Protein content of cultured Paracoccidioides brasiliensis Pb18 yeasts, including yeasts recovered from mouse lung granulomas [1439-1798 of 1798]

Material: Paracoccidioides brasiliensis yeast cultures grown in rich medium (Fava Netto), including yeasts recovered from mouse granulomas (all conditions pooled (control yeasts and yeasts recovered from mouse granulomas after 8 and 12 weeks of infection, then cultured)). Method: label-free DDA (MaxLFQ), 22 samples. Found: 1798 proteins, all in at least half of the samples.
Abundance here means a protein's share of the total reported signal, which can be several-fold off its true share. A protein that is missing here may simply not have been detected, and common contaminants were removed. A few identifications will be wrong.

symbol	protein name	share (ppm)	seen in
PADG_03180	DNA damage-inducible protein 1	73	21/22
PADG_07211	DUF5353 domain-containing protein	73	17/22
PADG_08530	Thymidylate synthase	73	21/22
PADG_05474	Nudix hydrolase domain-containing protein	73	19/22
PADG_12262	Mitochondrial import inner membrane translocase subunit TIM23	73	15/22
PADG_06994	Mitochondrial thiamine pyrophosphate carrier 1	73	19/22
PADG_08719	FAD-binding FR-type domain-containing protein	73	15/22
PADG_06993	Phenylalanyl-tRNA synthetase	73	17/22
PADG_03172	Methylenetetrahydrofolate reductase	73	14/22
COQ6	Ubiquinone biosynthesis monooxygenase COQ6, mitochondrial	72	18/22
PADG_03179	N-acetyltransferase domain-containing protein	72	14/22
PADG_00464	Biotin-[acetyl-CoA-carboxylase] ligase	72	17/22
PADG_06199	FAD-binding domain-containing protein	72	20/22
PADG_08045	Branched-chain amino acid aminotransferase	72	17/22
PADG_02826	WH2 domain-containing protein	72	18/22
PADG_03370	UDENN domain-containing protein	72	18/22
PADG_03642	Tryptophanyl-tRNA synthetase	72	19/22
PADG_06127	Endoplasmic reticulum-Golgi intermediate compartment protein	72	21/22
PADG_07672	FACT complex subunit POB3	71	18/22
ECM14	Inactive metallocarboxypeptidase ECM14	71	18/22
PADG_04656	Nucleoporin NUP53	71	18/22
PADG_02424	Cell wall protein YJL171C/Tos1 C-terminal domain-containing protein	71	15/22
PADG_05716	Pre-mRNA-processing protein 45	71	19/22
PADG_11980	Matrin-type domain-containing protein	71	15/22
PADG_02090	SPX domain-containing protein	71	19/22
PADG_07750	Nuclear protein localization protein 4	71	18/22
PADG_03660	Pyroglutamyl peptidase type I	70	18/22
PADG_01265	Mesaconyl-C4 CoA hydratase	70	18/22
PADG_02676	SH3 domain-containing protein	70	18/22
PADG_01378	C2H2-type domain-containing protein	70	12/22
PADG_00884	CMGC/CDK protein kinase	70	19/22
PADG_03595	Aminoacylproline aminopeptidase	69	22/22
PADG_02823	Surfeit locus protein 4	69	14/22
PADG_02485	CMGC/CK2 protein kinase	69	20/22
PADG_07426	Mmc1 C-terminal domain-containing protein	69	21/22
PADG_05095	Nucleolar protein 58	69	21/22
PADG_05933	Ubiquitin thioesterase OTU1	69	18/22
PADG_01151	RNA_pol_L_2 domain-containing protein	69	15/22
PADG_11446	Pyruvate decarboxylase	68	19/22
PADG_07658	Lysine-specific histone demethylase 1	68	17/22
PADG_01590	Protein phosphatase 4 core regulatory subunit R2	68	12/22
LIA1	Deoxyhypusine hydroxylase	68	18/22
PADG_04988	NEDD8-activating enzyme E1 regulatory subunit	68	19/22
PADG_05627	XPGN domain-containing protein	67	18/22
PADG_04276	ATP synthase mitochondrial F1 complex assembly factor 2	67	20/22
PADG_02430	Bromo domain-containing protein	67	21/22
PADG_01796	Caffeine-induced death protein Cid2	67	14/22
PADG_03691	Glycosidase	66	17/22
PADG_03468	Uncharacterized protein	66	13/22
PADG_07272	Helicase ATP-binding domain-containing protein	66	19/22
PADG_01630	Bromo domain-containing protein	66	19/22
PADG_05535	S5 DRBM domain-containing protein	65	18/22
PADG_07845	Imidazole glycerol phosphate synthase hisHF	65	18/22
PADG_00510	Vacuolar membrane protease	65	18/22
PADG_12229	AIR carboxylase	65	15/22
PADG_12413	Non-classical export protein 1	65	14/22
PADG_04340	DNA-directed RNA polymerase subunit beta	65	20/22
PADG_00034	Transcription elongation factor S-II	65	12/22
PADG_05925	Mitochondrial thiamine pyrophosphate carrier 1	65	20/22
PADG_05711	5-3 exoribonuclease 1	64	21/22
PADG_03644	RRM domain-containing protein	64	17/22
PADG_05413	Uncharacterized protein	64	17/22
PADG_05124	Prefoldin subunit 3	64	20/22
PADG_05812	CTP synthase	64	17/22
PADG_07898	Cytochrome P450 61	63	17/22
PADG_00067	RPOL4c domain-containing protein	63	16/22
PADG_08171	Phospholipid:diacylglycerol acyltransferase	63	16/22
PADG_02934	High affinity methionine permease	63	15/22
PADG_03754	RING zinc finger-like domain-containing protein	63	14/22
PADG_01367	Coatomer subunit beta	63	20/22
PADG_12254	Uncharacterized protein	63	20/22
PADG_03362	SCD domain-containing protein	63	18/22
PADG_01478	Mitochondrial import inner membrane translocase subunit tim14	62	15/22
PADG_02797	RNase III domain-containing protein	62	18/22
PADG_05918	cystathionine gamma-synthase	62	17/22
PADG_03114	Phospho-2-dehydro-3-deoxyheptonate aldolase	62	17/22
PADG_03209	Nucleoporin Nup157/170	62	21/22
PADG_11353	Signal recognition particle subunit SRP72	62	18/22
PADG_01503	MRP-S28 domain-containing protein	62	19/22
PADG_12031	Mitochondrial zinc maintenance protein 1, mitochondrial	61	12/22
PADG_06117	Uncharacterized protein	61	15/22
PADG_04805	Stress protein DDR48	61	13/22
PADG_01521	Calponin-homology (CH) domain-containing protein	61	15/22
PADG_11765	NADH dehydrogenase [ubiquinone] 1 alpha subcomplex assembly factor 3	61	17/22
PADG_00839	Diphthine methyl ester synthase	60	14/22
PADG_11495	Uncharacterized protein	60	18/22
PADG_08703	Phosphatidylinositol glycan, class T	60	14/22
PADG_01940	TFIIS N-terminal domain-containing protein	59	19/22
PADG_07493	Mitochondrial fusion protein	59	20/22
COQ7	5-demethoxyubiquinone hydroxylase, mitochondrial	59	17/22
PADG_01529	Succinate dehydrogenase assembly factor 2, mitochondrial	58	20/22
PADG_07696	Uncharacterized protein	58	11/22
PADG_03247	CoA_binding domain-containing protein	58	14/22
PADG_06193	DUF410 domain-containing protein	58	18/22
PADG_02526	Glutathione S-transferase kappa	58	16/22
PADG_04723	Aldedh domain-containing protein	58	17/22
PADG_05768	Serine/threonine-protein phosphatase 2A 56 kDa regulatory subunit	58	15/22
PADG_01668	EF-hand domain-containing protein	58	20/22
PADG_07509	TAF domain-containing protein	57	19/22
PADG_04088	Zinc metalloprotease	57	21/22
PADG_05012	Zinc finger ZPR1-type domain-containing protein	57	19/22
PADG_03237	BRO1 domain-containing protein	57	18/22
PADG_02085	RNase H domain-containing protein	57	17/22
PADG_02223	CDP-diacylglycerol--glycerol-3-phosphate 3-phosphatidyltransferase	56	11/22
PADG_07675	Cellular morphogenesis protein	56	19/22
PADG_08253	C2H2-type domain-containing protein	56	13/22
PADG_11321	tRNA ligase	56	13/22
PADG_05233	Malic enzyme	56	19/22
PADG_01304	Aminotran_1_2 domain-containing protein	56	16/22
PADG_05727	LCCL domain-containing protein	56	17/22
PADG_03782	M protein, serotype 2.1	56	16/22
PADG_01848	Protein HIR	56	16/22
PADG_04750	Protein transport protein sec16	55	14/22
PADG_11972	Formylglycinamide ribonucleotide amidotransferase	55	19/22
PADG_01640	Chromatin modification-related protein EAF3	55	17/22
PADG_04333	Nuclear pore complex protein Nup85	55	19/22
PADG_08243	Uncharacterized protein	55	14/22
PADG_05018	RING-type domain-containing protein	55	13/22
PADG_04796	DNA damage-binding protein 1	54	20/22
PADG_06339	DNA topoisomerase 2	54	17/22
PADG_01210	Protein RER1	54	11/22
PADG_06134	UEV domain-containing protein	53	18/22
PADG_04062	Probable carboxypeptidase PADG_04062	53	21/22
PADG_01993	Acetoacetate-CoA ligase	53	19/22
PADG_04162	Structural maintenance of chromosomes protein	53	20/22
PADG_02064	S4 RNA-binding domain-containing protein	52	16/22
PADG_04172	AAA domain-containing protein	52	18/22
PADG_08451	VHS domain-containing protein	52	17/22
PADG_08156	Calcofluor white hypersensitive protein	52	14/22
PADG_03669	DNL-type domain-containing protein	52	17/22
BNA4	Kynurenine 3-monooxygenase	52	21/22
PADG_02552	Endoplasmic oxidoreductin-1	51	16/22
PADG_12421	Nuclear envelope protein	51	20/22
PADG_02299	CTP_transf_like domain-containing protein	51	18/22
PADG_12307	Chitinase	51	14/22
PADG_05465	Pantoate--beta-alanine ligase	51	14/22
PADG_02309	PITH domain-containing protein	51	14/22
PADG_05358	W2 domain-containing protein	51	15/22
PADG_02704	Squalene monooxygenase	51	16/22
PADG_00236	Glutamyl-tRNA(Gln) amidotransferase subunit A, mitochondrial	50	17/22
PADG_06827	L-galactono-gamma-lactone oxidase	50	19/22
PADG_03675	Uncharacterized protein	50	13/22
PADG_02466	Dolichyl-diphosphooligosaccharide--protein glycotransferase	50	12/22
PADG_05612	Mannosyltransferase	50	14/22
PADG_01787	PLCXc domain-containing protein	50	14/22
PADG_05929	Protein-L-isoaspartate O-methyltransferase	50	11/22
PADG_05184	CTP_transf_like domain-containing protein	50	15/22
PADG_00753	Hsp70-like protein	49	20/22
PADG_02687	AT hook domain-containing protein	49	12/22
PADG_05545	Pre-mRNA-splicing factor ATP-dependent RNA helicase PRP43	49	17/22
PADG_03721	Mitochondrial intermediate peptidase	49	17/22
PADG_05485	Uncharacterized protein	49	16/22
PADG_01333	Uncharacterized protein	49	13/22
PADG_11956	Putative transferase CAF17, mitochondrial	49	15/22
PADG_01722	PlsC domain-containing protein	49	14/22
PADG_04460	CAMK/CAMK1/CAMK1-RCK protein kinase	49	15/22
PADG_05011	Peptidyl-prolyl cis-trans isomerase	49	16/22
PADG_08063	Transcriptional activator HAP5	48	12/22
PADG_06082	SURP motif domain-containing protein	48	15/22
PADG_02403	Acid phosphatase	48	16/22
PADG_02259	SNF2-family ATP dependent chromatin remodeling factor snf21	48	18/22
PADG_02387	WD_REPEATS_REGION domain-containing protein	48	16/22
PADG_02147	Guanine nucleotide-binding protein alpha-3 subunit	48	13/22
PADG_06891	Probable vacuolar protein sorting-associated protein 16 homolog	48	18/22
PADG_06315	SBDS family rRNA metabolism protein	47	14/22
PADG_11535	Folylpolyglutamate synthase	47	17/22
PADG_05339	Mitochondrial thiamine pyrophosphate carrier 1	47	17/22
PADG_07103	N-acetylglucosamine-induced protein 1	47	14/22
PADG_00698	Pal1 cell morphology protein	47	11/22
PADG_06436	Aminodeoxychorismate lyase	47	18/22
PADG_03366	Rab-GAP TBC domain-containing protein	47	15/22
PADG_05979	Transcription elongation factor Spt6	47	18/22
PADG_06984	Nudix hydrolase domain-containing protein	47	17/22
PADG_05248	Phospholipid metabolism enzyme regulator	46	19/22
PADG_08281	HotDog ACOT-type domain-containing protein	46	13/22
PADG_05076	1,3-beta-glucanosyltransferase	46	15/22
PADG_01368	AGC/AKT protein kinase	45	14/22
PADG_06874	Large ribosomal subunit protein mL38	45	15/22
PADG_12009	Trehalose 6-phosphate phosphatase	45	14/22
PADG_05980	STE/STE7/MEK1 protein kinase	45	15/22
PADG_08559	Peroxin-1	44	17/22
PADG_06646	Ubiquitin carboxyl-terminal hydrolase	44	14/22
PADG_05921	Ribosomal protein L20	44	13/22
PADG_00524	KIX_2 domain-containing protein	44	16/22
PADG_06266	Small ribosomal subunit protein uS9m	44	15/22
PADG_02952	Translation machinery-associated protein 22	43	12/22
PADG_00368	Mitochondrial import inner membrane translocase subunit TIM16	43	11/22
PADG_05898	GTP-binding protein rhb1	43	15/22
PADG_07293	Ribosomal protein S35, mitochondrial	43	12/22
PADG_04301	WD_REPEATS_REGION domain-containing protein	43	14/22
PADG_06036	Ubiquitinyl hydrolase 1	43	18/22
PADG_06706	ZT_dimer domain-containing protein	43	13/22
PADG_11364	USP domain-containing protein	43	16/22
PADG_08081	CCHC-type domain-containing protein	42	12/22
PADG_07812	DNA topoisomerase I	42	13/22
PADG_01241	NOT2_3_5 domain-containing protein	42	18/22
PADG_00293	Nuclear pore protein	42	17/22
PADG_04765	ASXH domain-containing protein	42	15/22
PADG_08019	Glycogen debranching enzyme	42	16/22
PADG_07638	TMEM14 protein	41	12/22
PADG_08401	ATP-dependent Clp protease, ATP-binding subunit ClpX	41	15/22
PADG_02844	ethanolamine kinase	41	15/22
PADG_06093	UBX domain-containing protein	41	15/22
PADG_01098	Class E vacuolar protein-sorting machinery protein HSE1	41	14/22
PADG_05408	Protein FYV10	41	13/22
PADG_08317	Peptidylprolyl isomerase	41	11/22
PADG_02318	Rhomboid domain-containing protein	41	16/22
PADG_04655	Oxidoreductase	41	15/22
PADG_08448	FAD-binding FR-type domain-containing protein	40	13/22
PADG_04387	Isochorismatase domain-containing protein	40	13/22
PADG_02402	AAA domain-containing protein	40	11/22
PADG_12381	Rab proteins geranylgeranyltransferase	40	15/22
PADG_11081	Actin-related protein 8	40	14/22
PADG_07413	ER membrane protein complex subunit 1	40	18/22
PADG_06094	SURF1-like protein	40	15/22
PADG_07184	U6 snRNA-associated Sm-like protein LSm6	40	18/22
PADG_11387	CULLIN_2 domain-containing protein	40	15/22
PADG_04410	Heavy metal tolerance protein	39	14/22
PADG_00461	Protein YOP1	39	13/22
PADG_04401	Pre-mRNA-processing-splicing factor 8	39	16/22
PADG_01028	Sister chromatid cohesion protein PDS5	39	16/22
PADG_07468	MHD domain-containing protein	38	15/22
PADG_03832	TPR_REGION domain-containing protein	38	16/22
PADG_11590	DFP domain-containing protein	38	12/22
PADG_07477	ANK_REP_REGION domain-containing protein	38	14/22
PADG_05450	DNA helicase	37	17/22
PADG_06575	TBP-associated factor 4	37	15/22
PADG_08440	Uncharacterized protein	37	16/22
PADG_01563	Lipocalin-like domain-containing protein	37	14/22
PADG_01260	GPI transamidase component PIG-S	37	15/22
PADG_03452	J domain-containing protein	37	17/22
PADG_05108	Prefoldin subunit 6	37	11/22
PADG_11886	RSC complex subunit Sfh1	37	12/22
MCM7	DNA replication licensing factor MCM7	37	17/22
PADG_07334	Metallo-beta-lactamase domain-containing protein	37	17/22
PADG_06587	Uncharacterized protein	37	18/22
PADG_03653	TPT domain-containing protein	36	13/22
PADG_03443	rRNA biogenesis protein RRP5	36	15/22
PADG_03242	CobW/HypB/UreG nucleotide-binding domain-containing protein	36	16/22
PADG_00568	General negative regulator of transcription subunit 1	36	13/22
PADG_01780	Zn(2)-C6 fungal-type domain-containing protein	36	13/22
PADG_03502	Zn(2)-C6 fungal-type domain-containing protein	36	12/22
PADG_08183	DNA mismatch repair protein MSH3	35	15/22
PADG_03628	CNNM transmembrane domain-containing protein	35	12/22
PADG_06691	Aamy domain-containing protein	35	16/22
PADG_06504	ELYS domain-containing protein	35	16/22
PADG_03719	PDZ GRASP-type domain-containing protein	35	11/22
PADG_04437	Glycosyl hydrolase	35	14/22
PADG_00566	Uncharacterized protein	35	12/22
PADG_00249	Arabinan endo-1,5-alpha-L-arabinosidase A	35	11/22
PADG_07899	Signal recognition particle subunit SRP68	35	12/22
PADG_07362	DUF1752 domain-containing protein	35	13/22
PADG_11660	Coatomer subunit zeta	35	12/22
PADG_02758	Uncharacterized protein	35	15/22
PADG_00144	U6 snRNA-associated Sm-like protein LSm2	35	12/22
PADG_03112	Lysophospholipase	35	12/22
PADG_04830	UBC core domain-containing protein	35	16/22
PADG_04918	1,3-beta-glucanosyltransferase	35	14/22
PADG_05507	DUF1681 domain-containing protein	34	15/22
PADG_00638	Glutamyl-tRNA(Gln) amidotransferase subunit B, mitochondrial	34	15/22
PADG_00910	AGC/PDK1 protein kinase	34	11/22
PADG_01016	MRP-L46 domain-containing protein	34	13/22
PADG_08424	GYF domain-containing protein	34	13/22
PADG_07704	CMGC/CDK/CDK5 protein kinase	33	14/22
PADG_01951	guanosine-diphosphatase	33	17/22
PADG_03378	acidPPc domain-containing protein	33	13/22
PADG_05416	Sec1 family protein	33	16/22
PADG_12149	Potassium channel tetramerisation-type BTB domain-containing protein	33	15/22
PADG_03320	RRM domain-containing protein	33	14/22
PADG_01235	Nuclear matrix protein	33	13/22
PADG_04833	3,4-dihydroxy-2-butanone 4-phosphate synthase	33	12/22
PADG_04375	Oxysterol-binding protein	33	16/22
PADG_02131	SGF29 C-terminal domain-containing protein	33	13/22
PADG_00381	Large ribosomal subunit protein mL50	33	14/22
PADG_02527	Short chain dehydrogenase	32	13/22
PADG_00205	Pre-mRNA-splicing factor slt11	32	13/22
PADG_03423	GST N-terminal domain-containing protein	32	12/22
PADG_05691	Sorting nexin MVP1	32	14/22
PADG_04645	AGC/NDR/NDR-UNCLASSIFIED protein kinase	32	13/22
PADG_00248	Uncharacterized protein	32	15/22
PADG_01003	SWIB domain-containing protein	32	11/22
PADG_11255	DNA polymerase	32	14/22
PADG_03072	Aspartate-tRNA ligase	31	11/22
PADG_04546	RRM domain-containing protein	31	13/22
PADG_00068	Rho-type GTPase-activating protein 1	31	15/22
PADG_06829	DUF4045 domain-containing protein	31	16/22
PADG_01234	Pre-mRNA-splicing factor	31	13/22
PADG_08554	Small ribosomal subunit protein mS29	30	15/22
PADG_01198	VPS9 domain-containing protein	30	14/22
PADG_00601	MaoC-like domain-containing protein	30	14/22
PADG_02231	Ribosomal_L5_C domain-containing protein	30	14/22
PADG_02208	Pre-mRNA-splicing factor cwc2	30	13/22
PADG_05305	Mitochondrial inner membrane protease ATP23	29	17/22
PADG_01510	RNA helicase	29	15/22
PADG_06815	Probable Xaa-Pro aminopeptidase PADG_06815	29	12/22
PADG_05209	PH domain-containing protein	29	11/22
PADG_11701	26S protease subunit RPT4	29	13/22
PADG_12301	UBA domain-containing protein	29	13/22
PADG_08499	mRNA (guanine-N(7)-)-methyltransferase	28	14/22
PADG_07860	Beta-hexosaminidase	28	11/22
PADG_04097	INO80 chromatin remodeling complex Ies1	28	14/22
PADG_02213	Transcription elongation factor SPT4	28	15/22
PADG_05677	CULLIN_2 domain-containing protein	28	15/22
PADG_08100	GFO_IDH_MocA domain-containing protein	27	12/22
PADG_03892	Protein phosphatase 1 regulatory subunit 7	27	12/22
PADG_07569	Uncharacterized protein	27	15/22
PADG_05731	2,2-dialkylglycine decarboxylase	27	14/22
PADG_06357	5'-Nucleotidase C-terminal domain-containing protein	27	16/22
PADG_08659	AAA domain-containing protein	26	12/22
PADG_02469	Dynein intermediate chain, cytosolic	26	13/22
PADG_04577	Basic proline-rich protein	26	13/22
PADG_03215	Importin N-terminal domain-containing protein	26	12/22
PADG_04879	Hydroxymethylbilane hydrolyase [cyclizing]	26	14/22
PADG_01637	Sister chromatid cohesion protein Ctf8	26	11/22
PADG_08101	CID domain-containing protein	25	11/22
PADG_05175	Ankyrin repeat protein nuc-2	25	11/22
PADG_02587	COP9 signalosome complex subunit 4	25	15/22
PADG_01827	Uncharacterized protein	25	12/22
PADG_05636	OHCU_decarbox domain-containing protein	25	13/22
PADG_00633	RNA polymerase II subunit A C-terminal domain phosphatase	25	11/22
PADG_08693	Uncharacterized protein	25	11/22
PADG_00315	Carbonic anhydrase	25	11/22
PADG_04977	HAD hydrolase, family IA	25	13/22
PADG_00573	Probable kinetochore protein NDC80	25	12/22
PADG_07752	Protein phosphatase methylesterase 1	25	13/22
PADG_05126	Allantoinase	24	16/22
PADG_00719	WD_REPEATS_REGION domain-containing protein	24	14/22
PADG_01505	Actin-like protein	24	12/22
PADG_03428	LYC1 C-terminal domain-containing protein	24	11/22
PADG_01903	Nucleoporin Nup120/160-domain-containing protein	24	11/22
PADG_05648	Integral membrane protein	24	11/22
PADG_00553	Stress response protein NST1	24	13/22
PADG_01868	RNA helicase	24	15/22
PADG_05854	Tetratricopeptide repeat protein 1	23	14/22
PADG_02496	NAK protein kinase	23	11/22
PADG_02794	Rho-GAP domain-containing protein	23	12/22
PADG_02665	COP9 signalosome complex subunit 6	23	12/22
PADG_05846	Phytanoyl-CoA dioxygenase	22	11/22
PADG_00319	Uncharacterized protein	22	13/22
PADG_00865	C2H2-type domain-containing protein	22	12/22
PADG_02367	Glycerol-3-phosphate dehydrogenase	22	11/22
PADG_01190	Protein YIP	22	11/22
PADG_03710	Ppx-GppA domain-containing protein	21	11/22
PADG_06260	AMPKBI domain-containing protein	21	13/22
PADG_07500	Alpha-methylacyl-CoA racemase	20	12/22
PADG_01632	Utp12 domain-containing protein	20	13/22
PADG_01582	P-type Cu(+) transporter	19	11/22
PADG_04861	Rhomboid family protein	19	12/22
PADG_07137	Ribosomal_S10 domain-containing protein	19	12/22
PADG_07059	Replication factor C subunit 5	19	13/22
PADG_04447	Polarized growth protein	18	11/22
PADG_04938	USP domain-containing protein	18	12/22
PADG_03942	Protein FMP32, mitochondrial	18	13/22
PADG_04754	Amidase domain-containing protein	18	11/22
PADG_01553	P/Homo B domain-containing protein	17	11/22
PADG_03333	Septin-type G domain-containing protein	17	11/22
PADG_00706	PHD-type domain-containing protein	16	12/22
PADG_08084	Peroxisomal membrane protein PEX16	12	11/22
PADG_02879	G-patch domain-containing protein	9.2	11/22
PADG_07501	Uncharacterized protein	6.2	12/22